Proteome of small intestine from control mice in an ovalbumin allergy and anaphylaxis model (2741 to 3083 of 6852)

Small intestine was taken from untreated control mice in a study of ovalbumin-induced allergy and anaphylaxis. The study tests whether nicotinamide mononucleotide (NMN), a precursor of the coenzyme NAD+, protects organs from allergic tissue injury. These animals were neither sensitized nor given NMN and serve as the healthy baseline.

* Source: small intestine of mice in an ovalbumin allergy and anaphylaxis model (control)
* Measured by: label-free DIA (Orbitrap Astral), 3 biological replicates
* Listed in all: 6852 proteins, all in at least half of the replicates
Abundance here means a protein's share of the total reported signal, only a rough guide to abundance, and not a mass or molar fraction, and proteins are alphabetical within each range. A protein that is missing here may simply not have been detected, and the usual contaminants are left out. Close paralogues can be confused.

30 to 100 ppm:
* Abcb7
* Abcc2
* Abcc3
* Abraxas2
* Acaca
* Acad10
* Acot4
* Acot8
* Acss2
* Afdn
* Agfg1
* Agrn
* Akap7
* Alg2
* Amacr
* Ampd2
* Anapc2
* Ano10
* Ap3m1
* Ap4m1
* Aqp1
* Aqr
* Arfgap2
* Arfgef2
* Arih1
* Arl8a
* Atf7ip
* Atp6v0a1
* Atp6v0a2
* Atp6v1c1
* Atrx
* Bax
* Bco2
* Bod1l
* Bpnt2
* Brpf3
* Btf3l4
* Bzw2
* C2cd5
* Ca1
* Camk1d
* Capn15
* Cask
* Ccar2
* Ccdc167
* Ccdc90b
* Cd1d1
* Cd59a
* Cdk5rap2
* Cebpz
* Chga
* Cib1
* Coa6
* Coa7
* Cog6
* Coq7
* Cox17
* Cpq
* Cryzl1
* Csad
* Cstf1
* Ctr9
* Cutc
* Cyb5r1
* Cyp2b19
* Dalrd3
* Ddhd2
* Dennd10
* Derl1
* Dglucy
* Dicer1
* Dip2a
* Dlg3
* Dnajb1
* Dnajb4
* Dnajb6
* Dnajc11
* Dnajc5
* Dnmt1
* Dtd2
* Eefsec
* Efl1
* Efnb1
* Eif2s3y
* Elac2
* Elmo1
* Emc8
* Eml1
* Epx
* Exosc6
* Exosc8
* Exosc9
* Fahd2a
* Fam151a
* Fam98a
* Far2
* Fblim1
* Fbxo22
* Fbxo42
* Fech
* Fermt3
* Fkbp8
* Fkbpl
* Flot1
* Fmo4
* Fn3krp
* Fth1
* Galnt3
* Galt
* Gapvd1
* Gga1
* Ggt5
* Git2
* Glmp
* Glul
* Glyr1
* Gpkow
* Gps1
* Grk2
* Gsk3b
* Gtf3c2
* Gtpbp4
* Hbb-y
* Hdhd2
* Hdhd5
* Heatr5a
* Hgs
* Hmbs
* Hopx
* Hspa12a
* Hspa13
* Htatsf1
* Ifngr1
* Igfbp7
* Impdh1
* Ipo4
* Itch
* Itgb5
* Itih3
* Itih5
* Itpk1
* Jmjd6
* Jtb
* Kiaa2013
* Kpna6
* Lamtor5
* Larp1
* Lipa
* Lrrc8c
* Lxn
* Lyar
* Lzic
* Macf1
* Man1b1
* Map1a
* Map1s
* Map2k3
* Map3k2
* Mapk14
* Mapk8
* Mboat7
* Med12
* Mia3
* Mief1
* Mipep
* Mlst8
* Mlx
* Mocs3
* Morf4l1
* Mov10
* Mrpl13
* Mrpl2
* Mrpl20
* Mrpl21
* Mrpl45
* Mrpl49
* Mrpl50
* Mrps11
* Mrps21
* Mrps34
* Mrps7
* Mrto4
* Mthfd1l
* Myh10
* Myo1e
* Naa10
* Nadsyn1
* Ncam1
* Nck2
* Ncor1
* Ndufaf1
* Ndufaf2
* Ndufaf3
* Necap2
* Nfkb1
* Nhlrc3
* Niban2
* Npc1
* Npm3
* Nt5c3a
* Ntan1
* Ntaq1
* Nup54
* Ocm
* Odr4
* Oga
* Ogfod3
* Ogt
* Orm1
* Pals1
* Parp4
* Pcolce
* Pdcd5
* Pex11b
* Pex14
* Pggt1b
* Phf5a
* Phyh
* Pigt
* Pigu
* Pik3c3
* Pip5k1b
* Pkn1
* Pkp2
* Pla2g4a
* Plcg2
* Poldip2
* Ppat
* Ppp3ca
* Ppp3r1
* Prkag1
* Prkra
* Prodh
* Prp4k
* Prpf6
* Prpsap2
* Ptk2b
* Ptpn3
* Pum3
* Rae1
* Rars2
* Rbbp5
* Rcor1
* Ric8a
* Rida
* Rigi
* Riok3
* Riox2
* Rnf213
* Rps6ka3
* Rpusd4
* Rrp12
* RtcA
* Rtn4ip1
* Scrib
* Scyl1
* Sgcb
* Sh2d4a
* Sh3bgrl2
* Siae
* Sin3a
* Sirpa
* Slc13a2
* Slc25a32
* Slc33a1
* Slc34a2
* Slc35a3
* Smap1
* Smap2
* Smarca4
* Smc2
* Smchd1
* Smpdl3a
* Sms
* Smtn
* Snf8
* Snx19
* Spink1
* Sppl2a
* Src
* Srp68
* Srpra
* Srsf10
* Stag2
* Stard4
* Stard5
* Stk4
* Stom
* Strn3
* Svil
* Swap70
* Syk
* Sympk
* Taf2
* Tapbpl
* Tbc1d9b
* Tbca
* Tbl1xr1
* Tcerg1
* Tex264
* Tgtp2/Tgtp1
* Thoc1
* Thoc3
* Timm23
* Tiprl
* Tjp3
* Tlr3
* Tm9sf1
* Tmem11
* Tmem126a
* Tmem236
* Tmem256
* Tmem45b
* Tor1aip1
* Tpmt
* Trabd
* Trappc1
* Trappc3
* Trappc4
* Trim21
* Trpm4
* Tsg101
* Tsr1
* Ttyh3
* Ube2j1
* Ube3a
* Ube4b
* Ubn2
* Ubtf
* Ufsp2
* Uprt
* Usp39
* Usp4
* Vnn1
* Vps11
* Vps45
* Wbp2
* Wdr5
* Xpo7
* Xrcc5
* Yme1l1
* Zbtb7a
* Zdhhc13